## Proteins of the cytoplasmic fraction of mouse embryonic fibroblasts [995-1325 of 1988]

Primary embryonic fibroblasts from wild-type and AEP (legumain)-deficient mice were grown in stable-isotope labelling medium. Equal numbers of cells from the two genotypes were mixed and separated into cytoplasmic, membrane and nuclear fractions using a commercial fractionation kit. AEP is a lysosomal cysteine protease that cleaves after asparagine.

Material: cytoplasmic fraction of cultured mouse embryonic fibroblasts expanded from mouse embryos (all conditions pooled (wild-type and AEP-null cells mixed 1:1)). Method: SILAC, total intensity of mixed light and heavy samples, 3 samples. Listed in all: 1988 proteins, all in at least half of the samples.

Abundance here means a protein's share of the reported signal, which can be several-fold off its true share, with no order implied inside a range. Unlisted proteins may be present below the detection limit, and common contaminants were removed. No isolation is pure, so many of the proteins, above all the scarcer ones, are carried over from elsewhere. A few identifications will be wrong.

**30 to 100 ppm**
Symbol,Known location
Akr7a2,mitochondrion and Golgi
Capn1,cytoplasm and cell membrane
Csde1,cytoplasm and stress granule
Ctsz,lysosome
Cul4b,cytoplasm and nucleus
Eml2,cytoplasm and cytoskeleton
Erp44,endoplasmic reticulum
Hmbs,cytoplasm and cytosol
Mdp1,
Mesd,endoplasmic reticulum
Mpi,cytoplasm
Nckap1,cell membrane and cell projection
Nit1,mitochondrion and cytoplasm
Nmral1,cytoplasm and perinuclear region
Pdxk,cytoplasm and cytosol
Prpsap1,
Ptk7,membrane and cell junction
Rps28,cytoplasm and cytosol
Sirt2,nucleus and cytoplasm
Trappc3,Golgi and endoplasmic reticulum
Ube3a,cytoplasm and nucleus
Ube4b,cytoplasm and nucleus

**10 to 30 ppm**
Gene,Known location
Aamp,
Abcf2,
Abhd14b,cytoplasm and nucleus
Abi1,cytoplasm and nucleus
Abraxas2,cytoplasm and nucleus
Actl6a,nucleus
Acyp1,
Ado,
Adprs,nucleus and cytoplasm
Aga,lysosome
Aip,cytoplasm
Akr1b10,
Akr1b7,cytoplasm
Aldh1a3,cytoplasm
Amdhd2,
Ap3d1,cytoplasm and Golgi
Apbb1ip,cell membrane and cell projection
Api5,nucleus and cytoplasm
Apip,cytoplasm
Appl1,early endosome membrane and nucleus
Arf6,cytoplasm and cytosol
Arih1,cytoplasm and nucleus
Armc1,cytoplasm and mitochondrion
Arpp19,cytoplasm
Asah1,lysosome and secreted
Aspscr1,endomembrane system and endoplasmic reticulum
Atg4b,cytoplasm and cytosol
Atox1,
Atp6v1c1,cytoplasmic vesicle and secretory vesicle
Atp6v1d,membrane and cytoplasmic vesicle
Bag1,nucleus and cytoplasm
Bag2,
Bag3,nucleus and cytoplasm
Bcar1,cell junction and focal adhesion
Bid,cytoplasm and mitochondrion
Bles03,
Bola2,cytoplasm and nucleus
Bub3,nucleus and chromosome
Bzw2,cytoplasm
Ca13,
Ca8,
Carhsp1,cytoplasm and p-body
Casp6,cytoplasm and nucleus
Cbfb,nucleus
Cbx1,nucleus
Cbx3,nucleus
Ccs,cytoplasm
Cd44,cell membrane and cell projection
Cd81,cell membrane and basolateral cell membrane
Cdc34,cytoplasm and nucleus
Cfap20,nucleus and cytoplasm
Cfdp1,chromosome and centromere
Ciapin1,cytoplasm and nucleus
Clta,cytoplasmic vesicle membrane and membrane
Cnrip1,
Coasy,cytoplasm and mitochondrion
Coro1b,cytoplasm and cytoskeleton
Crlf3,cytoplasm
Crot,peroxisome
Cryz,cytoplasm
Cryzl1,early endosome
Csad,
Csrp1,nucleus
Ctnnd1,cell junction and adherens junction
Ctsl,lysosome and apical cell membrane
Cttn,cytoplasm and cytoskeleton
Dctn3,cytoplasm and cytoskeleton
Dctn4,cytoplasm and cytoskeleton
Dcun1d1,nucleus and cytoplasm
Ddi2,cytoplasm and cytosol
Ddt,cytoplasm
Ddx39b,nucleus and cytoplasm
Ddx5,nucleus and nucleolus
Denr,cytoplasm
Dhps,
Dhx15,nucleus and nucleolus
Dhx29,cytoplasm
Dhx9,nucleus and nucleoplasm
Dnajc7,cytoplasm and nucleus
Dohh,
Dph5,
Dpp9,cytoplasm and cytosol
Dut,nucleus
Dync1li2,cytoplasm and cytoskeleton
Dynlrb1,cytoplasm and cytoskeleton
Eef1akmt1,cytoplasm
Eef1e1,cytoplasm and nucleus
Efhd2,membrane raft
Eif2b3,
Eif4g2,
Elavl1,cytoplasm and nucleus
Elmo2,cytoplasm and cytosol
Eloc,nucleus
Eno2,cytoplasm and cell membrane
Ero1a,endoplasmic reticulum and Golgi
Fabp3,cytoplasm
Fabp4,cytoplasm and nucleus
Faf1,nucleus
Faim,cytoplasm
Fblim1,cell junction and focal adhesion
Fntb,
Fth1,cytoplasm and cytoplasmic vesicle
Fus,nucleus
Gaa,lysosome
Galm,cytoplasm
Gamt,cell projection and microvillus
Gbe1,
Gbf1,Golgi and endoplasmic reticulum
Gga1,Golgi and endosome membrane
Ggct,
Gipc1,cytoplasm and membrane
Glipr2,Golgi
Gltp,cytoplasm
Gmpr,
Gpc4,cell membrane and secreted
Gsk3a,
Gusb,lysosome and endoplasmic reticulum
H1-3,nucleus and chromosome
Heatr5a,
Hebp1,cytoplasm
Hemk2,nucleus
Herc4,cytoplasm and cytosol
Hmga2,nucleus
Hmgb2,nucleus and chromosome
Hnrnpa3,nucleus
Hnrnpd,nucleus and cytoplasm
Hpcal1,membrane
Hspa2,cytoplasm and cytoskeleton
Ift25,cell projection and cilium
Igf2bp2,nucleus and cytoplasm
Inf2,cytoplasm and perinuclear region
Irgq,lysosome and cytoplasmic vesicle
Ist1,cytoplasmic vesicle and cytoplasm
Jpt1,nucleus and cytoplasm
Jpt2,cytoplasm and nucleus
Kctd12,presynaptic cell membrane and postsynaptic cell membrane
L3hypdh,
Larp1,cytoplasm and cytoplasmic granule
Lgalsl,
Lrrc47,
Lypla2,cytoplasm
Lzic,
Mad2l1,nucleus and chromosome
Maged2,
Magoh/Magohb,nucleus and cytoplasm
Man2c1,cytoplasm
Map1s,nucleus and cytoplasm
Mapk9,cytoplasm and nucleus
Marcksl1,cytoplasm and cytoskeleton
Mcm5,nucleus and chromosome
Mcm6,nucleus and chromosome
Metap1,cytoplasm
Mettl26,
Mob4,cytoplasm and perinuclear region
Mprip,cytoplasm and cytoskeleton
Msra,mitochondrion and cytoplasm
Msrb3,endoplasmic reticulum
Mvk,cytoplasm and peroxisome
Mydgf,secreted and endoplasmic reticulum
Myl9,cytoplasm and cytoskeleton
Naa10,cytoplasm and nucleus
Nanp,
Ncam1,cell membrane
Necap2,cytoplasmic vesicle and clathrin-coated vesicle membrane
Nedd8,nucleus
Nek9,cytoplasm and nucleus
Nnmt,cytoplasm
Npc2,secreted and endoplasmic reticulum
Nt5c2,cytoplasm and cytosol
Ntmt1,nucleus
Nucks1,nucleus and chromosome
Nudcd3,
Nudt5,nucleus
Ovca2,
Oxr1,mitochondrion and nucleus
Pabpc4,
Pak1,cytoplasm and cell junction
Pcnp,nucleus
Pdlim7,cytoplasm and cytoskeleton
Pea15,cytoplasm
Pef1,cytoplasm and endoplasmic reticulum
Pfdn1,
Pfdn2,nucleus and cytoplasm
Pfdn5,nucleus
Pgpep1,cytoplasm
Phldb2,cytoplasm and membrane
Phpt1,cytoplasm
Phyhd1,
Plcb3,cytoplasm and membrane
Plcg1,cell projection and lamellipodium
Pmm1,cytoplasm
Pofut1,endoplasmic reticulum
Polr2h,nucleus and nucleolus
Ppcs,
Ppm1b,cytoplasm and cytosol
Ppp1cc,cytoplasm and nucleus
Ppp1r14b,cytoplasm
Ppp1r2,
Ppp2r1b,
Ppp4c,cytoplasm and nucleus
Ppp4r1,
Ppp4r3b/Ppp4r3a,cytoplasm and cytoskeleton
Ppp6c,mitochondrion and cytoplasm
Prcp,lysosome
Prkacb,cytoplasm and cell membrane
Prkcsh,endoplasmic reticulum
Prkg1,cytoplasm
Prpf19,nucleus and nucleoplasm
Prps2,
Prune1,cytoplasm and nucleus
Psip1,nucleus
Psmd9,
Psmg1,cytoplasm and endoplasmic reticulum
Psmg2,nucleus
Psmg4,
Pter,cytoplasm and cytosol
Puf60,nucleus
Pym1,cytoplasm and nucleus
Qtrt1,cytoplasm and mitochondrion
Rab1b,cytoplasm and membrane
Rab21,endoplasmic reticulum and Golgi
Rab2a/Rab2b,endoplasmic reticulum and melanosome
Rab5a,cell membrane and early endosome membrane
Rabggta,
Rad23a,nucleus
Ranbp3,cytoplasm and nucleus
Rap1b,cell membrane and cytoplasm
Rasa1,
Rbx1,cytoplasm and nucleus
Rcn1,endoplasmic reticulum
Renbp,
Ric8a,cytoplasm and cell cortex
Rida,cytoplasm and nucleus
Rigi,cytoplasm and cell projection
Rpe,
Rpl29,cytoplasm
Rpl37a,cytoplasm
Rps29,cytoplasm and cytosol
Rps6kb1,cytoplasm and synapse
Rwdd1,
S100a10,
Sar1b,endoplasmic reticulum and Golgi
Scfd1,cytoplasm and endoplasmic reticulum
Scpep1,secreted
Scrn1,cytoplasm
Scrn2,
Sec16a,endoplasmic reticulum and Golgi
Sec24c,
Serpinb9b,
Setd7,nucleus and chromosome
Sfpq,nucleus and cytoplasm
Sh3bgrl3,cytoplasm and cytosol
Sh3glb1,cytoplasm and Golgi
Sh3kbp1,cytoplasm and cytoskeleton
Skic2,nucleus and cytoplasm
Skic8,nucleus and cytoplasm
Skp1,
Slc25a5,mitochondrion and membrane
Smarca5,nucleus and chromosome
Snap29,cytoplasm and Golgi
Snrpa,nucleus
Snrpd1,cytoplasm and cytosol
Snrpd3,cytoplasm and cytosol
Snrpe,cytoplasm and cytosol
Snx30,early endosome membrane
Sptbn4,
Srp14,cytoplasm
Srp54,nucleus and cytoplasm
Ssrp1,nucleus and chromosome
Stam2,cytoplasm and early endosome membrane
Stk24,cytoplasm and nucleus
Stmn1,cytoplasm and cytoskeleton
Strn3,cytoplasm and membrane
Stub1,cytoplasm and nucleus
Sumo2/Sumo3,nucleus and pml body
Supt16h,nucleus and chromosome
Supt5h,nucleus
Syap1,cytoplasm and perinuclear region
Tatdn1,nucleus
Tax1bp3,cytoplasm and nucleus
Tbc1d15,cytoplasm
Tbc1d17,cytoplasmic vesicle and autophagosome
Tbcc,cytoplasm
Thy1,cell membrane
Tigar,cytoplasm and nucleus
Tmod3,cytoplasm and cytoskeleton
Tmsb10,cytoplasm and cytoskeleton
Tns3,cell junction and focal adhesion
Tom1,cytoplasm and endosome membrane
Trim28,nucleus
Tuba4a,cytoplasm and cytoskeleton
Tubb4a,cytoplasm and cytoskeleton
Txndc9,cytoplasm and nucleus
Ube2h,
Ube2v2,
Ubfd1,
Ubr2,nucleus and chromosome
Uck2,
Ufc1,
Ufm1,nucleus and cytoplasm
Unc119b,cell projection and cilium
Upf1,cytoplasm and p-body
Usp4,cytoplasm and nucleus
Vasp,cytoplasm and cytoskeleton
Vps25,cytoplasm and endosome membrane
Xpo7,cytoplasm and nucleus
Zbtb8os,
Zc3h15,cytoplasm and nucleus
Zzef1,